## skr-8, Skp1-related protein, Caenorhabditis elegans

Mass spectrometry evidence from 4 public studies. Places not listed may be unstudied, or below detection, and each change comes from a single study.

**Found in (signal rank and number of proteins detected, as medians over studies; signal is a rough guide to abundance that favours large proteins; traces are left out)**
- embryo; no. 1000 of 1900 (1 study)
- whole body; no. 2700 of 4900 (2 studies, 2300 to 3000)

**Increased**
- ncl-1 RNAi vs control RNAi at adult day 2, in whole adult Caenorhabditis elegans worms fed E. coli HT115: 2.1× (n=5)

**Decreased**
- ufd-3 mutant vs wild type, in whole Caenorhabditis elegans worms: 2.2× (n=3)